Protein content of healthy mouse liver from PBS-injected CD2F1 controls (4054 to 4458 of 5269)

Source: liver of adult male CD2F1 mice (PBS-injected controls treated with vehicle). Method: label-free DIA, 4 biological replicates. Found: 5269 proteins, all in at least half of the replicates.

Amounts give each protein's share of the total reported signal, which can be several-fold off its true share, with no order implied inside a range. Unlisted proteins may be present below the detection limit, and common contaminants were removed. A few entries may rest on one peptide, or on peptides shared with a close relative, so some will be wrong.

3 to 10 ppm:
- Aagab Alpha- and gamma-adaptin-binding protein p34
- Abhd4 (Lyso)-N-acylphosphatidylethanolamine lipase
- Ablim3 Actin-binding LIM protein 3
- Acot3 Acyl-coenzyme A thioesterase 3
- Acot9 Acyl-coenzyme A thioesterase 9, mitochondrial
- Adck1 AarF domain-containing protein kinase 1
- Adgrl2 Adhesion G protein-coupled receptor L2
- Ago1 Protein argonaute-1
- Ago2 Protein argonaute-2
- Agrn Agrin
- Aif1 Allograft inflammatory factor 1
- Akr1b7 Aldo-keto reductase family 1 member B7
- Alg10b Dol-P-Glc:Glc(2)Man(9)GlcNAc(2)-PP-Dol alpha-1,2-glucosyltransferase
- Alg11 GDP-Man:Man(3)GlcNAc(2)-PP-Dol alpha-1,2-mannosyltransferase
- Alg9 Alpha-1,2-mannosyltransferase ALG9
- Alkbh3 Alpha-ketoglutarate-dependent dioxygenase alkB homolog 3
- Alpl Alkaline phosphatase, tissue-nonspecific isozyme
- Ankrd17 Ankyrin repeat domain-containing protein 17
- Ankrd28 Serine/threonine-protein phosphatase 6 regulatory ankyrin repeat subunit A
- Aph1a Gamma-secretase subunit APH-1A
- Appl2 DCC-interacting protein 13-beta
- Arap1 Arf-GAP with Rho-GAP domain, ANK repeat and PH domain-containing protein 1
- Arfrp1 ADP-ribosylation factor-related protein 1
- Arglu1 Arginine and glutamate-rich protein 1
- Arhgap5 Rho GTPase-activating protein 5
- Arih2 E3 ubiquitin-protein ligase ARIH2
- Atg4a Cysteine protease ATG4A
- Atp2b4 Plasma membrane calcium-transporting ATPase 4
- Atp9b Probable phospholipid-transporting ATPase IIB
- Bag1 BAG family molecular chaperone regulator 1
- Bdh2 Dehydrogenase/reductase SDR family member 6
- Becn1 Beclin-1
- Bloc1s1 Biogenesis of lysosome-related organelles complex 1 subunit 1
- Bloc1s6 Biogenesis of lysosome-related organelles complex 1 subunit 6
- Bpifa2 BPI fold-containing family A member 2
- Brap BRCA1-associated protein
- Bst1 ADP-ribosyl cyclase/cyclic ADP-ribose hydrolase 2
- Bysl Bystin
- C1rl Complement C1r subcomponent-like protein
- Cacna2d1 Voltage-dependent calcium channel subunit alpha-2/delta-1
- Calcoco2 Calcium-binding and coiled-coil domain-containing protein 2
- Ccdc43 Coiled-coil domain-containing protein 43
- Ccdc90b Coiled-coil domain-containing protein 90B, mitochondrial
- Ccny Cyclin-Y
- Cd300lg CMRF35-like molecule 9
- Cd44 CD44 antigen
- Cd59a CD59A glycoprotein
- Cdc73 Parafibromin
- Cdk6 Cyclin-dependent kinase 6
- Cert1 Ceramide transfer protein
- Cfdp1 Craniofacial development protein 1
- Chchd1 Small ribosomal subunit protein mS37
- Chchd7 Coiled-coil-helix-coiled-coil-helix domain-containing protein 7
- Chd2 Chromodomain-helicase-DNA-binding protein 2
- Chia Acidic mammalian chitinase
- Chmp1b1 Charged multivesicular body protein 1B1
- Chmp6 Charged multivesicular body protein 6
- Chmp7 Charged multivesicular body protein 7
- Cirbp Cold-inducible RNA-binding protein
- Cmtm8 CKLF-like MARVEL transmembrane domain-containing protein 8
- Cnot3 CCR4-NOT transcription complex subunit 3
- Cnot9 CCR4-NOT transcription complex subunit 9
- Coa5 Cytochrome c oxidase assembly factor 5
- Cobl Protein cordon-bleu
- Cog4 Conserved oligomeric Golgi complex subunit 4
- Copz2 Coatomer subunit zeta-2
- Cpb2 Carboxypeptidase B2
- Crls1 Cardiolipin synthase (CMP-forming)
- Csrp1 Cysteine and glycine-rich protein 1
- Cst3 Cystatin-C
- Ctdp1 RNA polymerase II subunit A C-terminal domain phosphatase
- Ctps1 CTP synthase 1
- Ctso Cathepsin O
- Ctu1 Cytoplasmic tRNA 2-thiolation protein 1
- Cwc22 Pre-mRNA-splicing factor CWC22 homolog
- Cwc27 Spliceosome-associated protein CWC27 homolog
- Cybc1 Cytochrome b-245 chaperone 1
- Cyp2c38 Cytochrome P450 2C38
- Cyp4f3 Cytochrome P450 4F3
- Ddx47 Probable ATP-dependent RNA helicase DDX47
- Ddx50 ATP-dependent RNA helicase DDX50
- Dennd5b DENN domain-containing protein 5B
- Depdc7 DEP domain-containing protein 7
- Dffa DNA fragmentation factor subunit alpha
- Dhx30 ATP-dependent RNA helicase DHX30
- Dnajb6 DnaJ homolog subfamily B member 6
- Dnajc12 DnaJ homolog subfamily C member 12
- Dnajc25 DnaJ homolog subfamily C member 25
- Dock1 Dedicator of cytokinesis protein 1
- Dohh Deoxyhypusine hydroxylase
- Dpagt1 UDP-N-acetylglucosamine--dolichyl-phosphate N-acetylglucosaminephosphotransferase
- Dus3l tRNA-dihydrouridine(47) synthase [NAD(P)(+)]-like
- Dym Dymeclin
- Dynlt3 Dynein light chain Tctex-type 3
- Eef1akmt1 EEF1A lysine methyltransferase 1
- Eif4e2 Eukaryotic translation initiation factor 4E type 2
- Eipr1 EARP and GARP complex-interacting protein 1
- Elp3 Elongator complex protein 3
- Emg1 Ribosomal RNA small subunit methyltransferase NEP1
- Eml3 Echinoderm microtubule-associated protein-like 3
- Enpp3 Ectonucleotide pyrophosphatase/phosphodiesterase family member 3
- Exosc1 Exosome complex component CSL4
- Exosc10 Exosome complex component 10
- Exosc3 Exosome complex component RRP40
- Exosc5 Exosome complex component RRP46
- Fam3d/Fam3a Protein FAM3D
- Fastkd2 FAST kinase domain-containing protein 2, mitochondrial
- Fbln5 Fibulin-5
- Fbn1 Fibrillin-1
- Fbxo21 F-box only protein 21
- Fen1 Flap endonuclease 1
- Fhod1 FH1/FH2 domain-containing protein 1
- Fip1l1 Pre-mRNA 3'-end-processing factor FIP1
- FRRS1 Ferric-chelate reductase 1
- Fto Alpha-ketoglutarate-dependent dioxygenase FTO
- Fundc2 FUN14 domain-containing protein 2
- Gabarapl2 Gamma-aminobutyric acid receptor-associated protein-like 2
- Galnt1 Polypeptide N-acetylgalactosaminyltransferase 1
- Galnt2 Polypeptide N-acetylgalactosaminyltransferase 2
- Gatad2a Transcriptional repressor p66 alpha
- Gba2 Non-lysosomal glucosylceramidase
- Ghdc GH3 domain-containing protein
- Gjb2 Gap junction beta-2 protein
- Glce D-glucuronyl C5-epimerase
- Gltp Glycolipid transfer protein
- Gnpat Dihydroxyacetone phosphate acyltransferase
- Golga3 Golgin subfamily A member 3
- Gpkow G-patch domain and KOW motifs-containing protein
- Gpn1 GPN-loop GTPase 1
- Gsk3a Glycogen synthase kinase-3 alpha
- Gtf2b Transcription initiation factor IIB
- Gtf2f1 General transcription factor IIF subunit 1
- Gtf2f2 General transcription factor IIF subunit 2
- Gtf3c1 General transcription factor 3C polypeptide 1
- Gucy1a1 Guanylate cyclase soluble subunit alpha-1
- Gucy1b1 Guanylate cyclase soluble subunit beta-1
- Gys1 Glycogen [starch] synthase, muscle
- H2-Ea H-2 class II histocompatibility antigen, E-D alpha chain
- H2ac21 Histone H2A type 2-B
- Hdac2 Histone deacetylase 2
- Hdac3 Histone deacetylase 3
- Hddc3 Guanosine-3',5'-bis(diphosphate) 3'-pyrophosphohydrolase MESH1
- Heatr5b HEAT repeat-containing protein 5B
- Hip1 Huntingtin-interacting protein 1
- Hook2 Protein Hook homolog 2
- Hspbp1 Hsp70-binding protein 1
- Htt Huntingtin
- Hycc2 Hyccin 2
- Ik Protein Red
- Inpp5b Type II inositol 1,4,5-trisphosphate 5-phosphatase
- Inpp5f Phosphatidylinositide phosphatase SAC2
- Ints10 Integrator complex subunit 10
- Ints11 Integrator complex subunit 11
- Ireb2 Iron-responsive element-binding protein 2
- Irf6 Interferon regulatory factor 6
- Irgq Immunity-related GTPase family Q protein
- Isca1 Iron-sulfur cluster assembly 1 homolog, mitochondrial
- Itgb3 Integrin beta-3
- Iws1 Protein IWS1 homolog
- Jade2 E3 ubiquitin-protein ligase Jade-2
- Kptn KICSTOR complex protein kaptin
- Kti12 Protein KTI12 homolog
- Lemd3 Inner nuclear membrane protein Man1
- Lgals3 Galectin-3
- Llgl2 LLGL scribble cell polarity complex component 2
- Lmf2 Lipase maturation factor 2
- Lrrc14 Leucine-rich repeat-containing protein 14
- Lrrc41 Leucine-rich repeat-containing protein 41
- Lsm1 U6 snRNA-associated Sm-like protein LSm1
- Lyar Cell growth-regulating nucleolar protein
- Lztfl1 Leucine zipper transcription factor-like protein 1
- Malsu1 Mitochondrial assembly of ribosomal large subunit protein 1
- Man1a2 Mannosyl-oligosaccharide 1,2-alpha-mannosidase IB
- Map1s Microtubule-associated protein 1S
- Map2k6 Dual specificity mitogen-activated protein kinase kinase 6
- Map7 Ensconsin
- Marchf6 E3 ubiquitin-protein ligase MARCHF6
- Masp1 Mannan-binding lectin serine protease 1
- Mbnl1 Muscleblind-like protein 1
- Mcm6 DNA replication licensing factor MCM6
- Mcrip1 Mapk-regulated corepressor-interacting protein 1
- Mcur1 Mitochondrial calcium uniporter regulator 1
- Meak7 MTOR-associated protein MEAK7
- Met Hepatocyte growth factor receptor
- Mettl13 eEF1A lysine and N-terminal methyltransferase
- Mfsd1 Lysosomal dipeptide transporter MFSD1
- Mgat1 Alpha-1,3-mannosyl-glycoprotein 2-beta-N-acetylglucosaminyltransferase
- Mib1 E3 ubiquitin-protein ligase MIB1
- Mmrn2 Multimerin-2
- Mms19 MMS19 nucleotide excision repair protein homolog
- Mndal Myeloid cell nuclear differentiation antigen-like protein
- Mob3b MOB kinase activator 3B
- Mpp7 MAGUK p55 subfamily member 7
- Mppe1 Metallophosphoesterase 1
- Mtr Methionine synthase
- Myd88 Myeloid differentiation primary response protein MyD88
- Myl4 Myosin light chain 4
- Myo1d Unconventional myosin-Id
- Myorg Myogenesis-regulating glycosidase
- Naa40 N-alpha-acetyltransferase 40
- Naalad2 N-acetylated-alpha-linked acidic dipeptidase 2
- Nagpa N-acetylglucosamine-1-phosphodiester alpha-N-acetylglucosaminidase
- Nanp N-acylneuraminate-9-phosphatase
- Ncoa5 Nuclear receptor coactivator 5
- Ndc1 Nucleoporin NDC1
- Ndst1 Bifunctional heparan sulfate N-deacetylase/N-sulfotransferase 1
- Nectin1 Nectin-1
- Nelfcd Negative elongation factor D
- Nelfe Negative elongation factor E
- Nfkbib NF-kappa-B inhibitor beta
- Nherf2 Na(+)/H(+) exchange regulatory cofactor NHE-RF2
- Nhsl3 NHS-like protein 3
- Nid1 Nidogen-1
- Nid2 Nidogen-2
- Nmt2 Glycylpeptide N-tetradecanoyltransferase 2
- Noc2l Nucleolar complex protein 2 homolog
- Nol11 Nucleolar protein 11
- Nosip Nitric oxide synthase-interacting protein
- Nqo1 NAD(P)H dehydrogenase [quinone] 1
- Ntpcr Cancer-related nucleoside-triphosphatase homolog
- Oard1 ADP-ribose glycohydrolase OARD1
- Ogn Mimecan
- Orai1 Calcium release-activated calcium channel protein 1
- Osbpl9 Oxysterol-binding protein-related protein 9
- Oxld1 Oxidoreductase-like domain-containing protein 1
- P01638 Ig kappa chain V-V region L6
- P01723 Ig lambda-1 chain V region
- Pald1 Paladin
- Paqr7 Membrane progestin receptor alpha
- Parp12 Protein mono-ADP-ribosyltransferase PARP12
- Pcmtd2 Protein-L-isoaspartate O-methyltransferase domain-containing protein 2
- Pde2a cGMP-dependent 3',5'-cyclic phosphodiesterase
- Pde6d Retinal rod rhodopsin-sensitive cGMP 3',5'-cyclic phosphodiesterase subunit delta
- Pdlim7 PDZ and LIM domain protein 7
- Pdpk1 3-phosphoinositide-dependent protein kinase 1
- Pdzd11 PDZ domain-containing protein 11
- Pet100 Protein PET100 homolog, mitochondrial
- Pf4 Platelet factor 4
- Phldb2 Pleckstrin homology-like domain family B member 2
- Phospho1 Phosphoethanolamine/phosphocholine phosphatase
- Pigk GPI-anchor transamidase
- Pik3r1 Phosphatidylinositol 3-kinase regulatory subunit alpha
- Pkn1 Serine/threonine-protein kinase N1
- Plcb1 1-phosphatidylinositol 4,5-bisphosphate phosphodiesterase beta-1
- Plekha3 Pleckstrin homology domain-containing family A member 3
- Plekho2 Pleckstrin homology domain-containing family O member 2
- Pnpla6 Patatin-like phospholipase domain-containing protein 6
- Polg2 DNA polymerase subunit gamma-2
- Polr2h DNA-directed RNA polymerases I, II, and III subunit RPABC3
- Ppih Peptidyl-prolyl cis-trans isomerase H
- Ppp1r11 E3 ubiquitin-protein ligase PPP1R11
- Ppp2r2a Serine/threonine-protein phosphatase 2A 55 kDa regulatory subunit B alpha isoform
- Ppwd1 Peptidylprolyl isomerase domain and WD repeat-containing protein 1
- Prkci Protein kinase C iota type
- Prpf3 U4/U6 small nuclear ribonucleoprotein Prp3
- Psmg3 Proteasome assembly chaperone 3
- Ptcd2 Pentatricopeptide repeat-containing protein 2, mitochondrial
- Ptgis Prostacyclin synthase
- Ptk2b Protein-tyrosine kinase 2-beta
- Ptp4a2 Protein tyrosine phosphatase type IVA 2
- Pttg1ip Pituitary tumor-transforming gene 1 protein-interacting protein
- Pum3 Pumilio homolog 3
- Pxk PX domain-containing protein kinase-like protein
- Pycard Apoptosis-associated speck-like protein containing a CARD
- Pygm Glycogen phosphorylase, muscle form
- Rab11a Ras-related protein Rab-11A
- Rab22a Ras-related protein Rab-22A
- Rab3gap2 Rab3 GTPase-activating protein non-catalytic subunit
- Rabep1 Rab GTPase-binding effector protein 1
- Rad21 Double-strand-break repair protein rad21 homolog
- Ralbp1 RalA-binding protein 1
- Rapgefl1 Rap guanine nucleotide exchange factor-like 1
- Rasip1 Ras-interacting protein 1
- Rbbp6 E3 ubiquitin-protein ligase RBBP6
- Rbfox2 RNA binding protein fox-1 homolog 2
- Rbm28 RNA-binding protein 28
- Rbm42 RNA-binding protein 42
- Rcl1 RNA 3'-terminal phosphate cyclase-like protein
- Rgl3 Ral guanine nucleotide dissociation stimulator-like 3
- Rilp Rab-interacting lysosomal protein
- Rimoc1 RAB7A-interacting MON1-CCZ1 complex subunit 1
- Rin3 Ras and Rab interactor 3
- Rnf14 E3 ubiquitin-protein ligase RNF14
- Rnf141 RING finger protein 141
- Rnf20 E3 ubiquitin-protein ligase BRE1A
- Rnf5 E3 ubiquitin-protein ligase RNF5
- Rnf6 E3 ubiquitin-protein ligase RNF6
- Rp2 Protein XRP2
- Rpap3 RNA polymerase II-associated protein 3
- Rpf2 Ribosome production factor 2 homolog
- Rpp30 Ribonuclease P protein subunit p30
- Rps6kb1 Ribosomal protein S6 kinase beta-1
- Rptor Regulatory-associated protein of mTOR
- Rpusd3 Mitochondrial mRNA pseudouridine synthase Rpusd3
- Rraga Ras-related GTP-binding protein A
- Rrp9 U3 small nucleolar RNA-interacting protein 2
- Rtp3 Receptor-transporting protein 3
- S100a8 Protein S100-A8
- S100a9 Protein S100-A9
- Safb2 Scaffold attachment factor B2
- Scaf8 SR-related and CTD-associated factor 8
- Scap Sterol regulatory element-binding protein cleavage-activating protein
- Scd1 Acyl-CoA desaturase 1
- Scoc Short coiled-coil protein
- Scyl3 Protein-associating with the carboxyl-terminal domain of ezrin
- Sdc1 Syndecan-1
- Sdf2 Stromal cell-derived factor 2
- Sec11c Signal peptidase complex catalytic subunit SEC11C
- Serpina6 Corticosteroid-binding globulin
- Serpinf1 Pigment epithelium-derived factor
- Sf3b5 Splicing factor 3B subunit 5
- Sgk2 Serine/threonine-protein kinase Sgk2
- Shc1 SHC-transforming protein 1
- Sin3a Paired amphipathic helix protein Sin3a
- Slc22a27 Solute carrier family 22 member 27
- Slc22a4 Solute carrier family 22 member 4
- Slc23a1 Solute carrier family 23 member 1
- Slc35a1 CMP-sialic acid transporter
- Slc35d2 Nucleotide sugar transporter SLC35D2
- Slc39a7 Zinc transporter SLC39A7
- Slc44a2 Choline transporter-like protein 2
- Slc47a1 Multidrug and toxin extrusion protein 1
- Smad4 Mothers against decapentaplegic homolog 4
- Smarcd2 SWI/SNF-related matrix-associated actin-dependent regulator of chromatin subfamily D member 2
- Smarce1 SWI/SNF-related matrix-associated actin-dependent regulator of chromatin subfamily E member 1
- Smim11 Small integral membrane protein 11
- Smim8 Small integral membrane protein 8
- Smpd1 Sphingomyelin phosphodiesterase
- Snta1 Alpha-1-syntrophin
- Snx18 Sorting nexin-18
- Spag7 Sperm-associated antigen 7
- Sptlc1 Serine palmitoyltransferase 1
- Sptlc2 Serine palmitoyltransferase 2
- Srsf9 Serine/arginine-rich splicing factor 9
- Srxn1 Sulfiredoxin-1
- St3gal5 Lactosylceramide alpha-2,3-sialyltransferase
- Stab1 Stabilin-1
- Stat5a Signal transducer and activator of transcription 5A
- Steep1 STING ER exit protein
- Sting1 Stimulator of interferon genes protein
- Stk38 Serine/threonine-protein kinase 38
- Stx16 Syntaxin-16
- Stxbp6 Syntaxin-binding protein 6
- Sumf1 Formylglycine-generating enzyme
- Sumo2 Small ubiquitin-related modifier 2
- Sumo3 Small ubiquitin-related modifier 3
- Tacc1 Transforming acidic coiled-coil-containing protein 1
- Tarbp2 RISC-loading complex subunit TARBP2
- Tbc1d5 TBC1 domain family member 5
- Tbc1d8b TBC1 domain family member 8B
- Tex10 Testis-expressed protein 10
- Tfb1m Dimethyladenosine transferase 1, mitochondrial
- Thoc1 THO complex subunit 1
- Thyn1 Thymocyte nuclear protein 1
- Tlcd1 TLC domain-containing protein 1
- Tmed1 Transmembrane emp24 domain-containing protein 1
- Tmem230 Transmembrane protein 230
- Tmem63b Mechanosensitive cation channel TMEM63B
- Tmem87b Transmembrane protein 87B
- Tmem9b Transmembrane protein 9B
- Tnks2 Poly [ADP-ribose] polymerase tankyrase-2
- Tnpo2 Transportin-2
- Tp53rkb EKC/KEOPS complex subunit Tp53rkb
- Tpcn1 Two pore calcium channel protein 1
- Trim56 E3 ubiquitin-protein ligase TRIM56
- Tsen34 tRNA-splicing endonuclease subunit Sen34
- Ttyh2 Protein tweety homolog 2
- Tuba8 Tubulin alpha-8 chain
- Tubb6 Tubulin beta-6 chain
- Tubgcp2 Gamma-tubulin complex component 2
- Tut1 Speckle targeted PIP5K1A-regulated poly(A) polymerase
- Txndc9 Thioredoxin domain-containing protein 9
- Txnip Thioredoxin-interacting protein
- Tyk2 Non-receptor tyrosine-protein kinase TYK2
- Tyw1 S-adenosyl-L-methionine-dependent tRNA 4-demethylwyosine synthase TYW1
- Ube2q1 Ubiquitin-conjugating enzyme E2 Q1
- Ube2v1 Ubiquitin-conjugating enzyme E2 variant 1
- Ubr3 E3 ubiquitin-protein ligase UBR3
- Ubxn7 UBX domain-containing protein 7
- Unc93b1 Protein unc-93 homolog B1
- Uqcc2 Ubiquinol-cytochrome c reductase complex assembly factor 2
- Uqcc3 Ubiquinol-cytochrome-c reductase complex assembly factor 3
- Urb1 Nucleolar pre-ribosomal-associated protein 1
- Use1 Vesicle transport protein USE1
- Usp46/Usp12 Ubiquitin carboxyl-terminal hydrolase 46
- Utp3 Something about silencing protein 10
- Vars2 Valine--tRNA ligase, mitochondrial
- Vav2 Guanine nucleotide exchange factor VAV2
- Vps13a Intermembrane lipid transfer protein VPS13A
- Vps18 Vacuolar protein sorting-associated protein 18 homolog
- Vti1a Vesicle transport through interaction with t-SNAREs homolog 1A
- Wars2 Tryptophan--tRNA ligase, mitochondrial
- Wdr33 pre-mRNA 3' end processing protein WDR33
- Wdr45 WD repeat domain phosphoinositide-interacting protein 4
- Wnk1 Serine/threonine-protein kinase WNK1
- Wrnip1 ATPase WRNIP1
- Xab2 Pre-mRNA-splicing factor SYF1
- Xpo5 Exportin-5
- Ylpm1 YLP motif-containing protein 1
- Ypel5 Protein yippee-like 5
- Ythdf1 YTH domain-containing family protein 1
- Zc3h11a Zinc finger CCCH domain-containing protein 11A
- Znf330 Zinc finger protein 330
- Znf598 E3 ubiquitin-protein ligase ZNF598
- Znf622 Cytoplasmic 60S subunit biogenesis factor ZNF622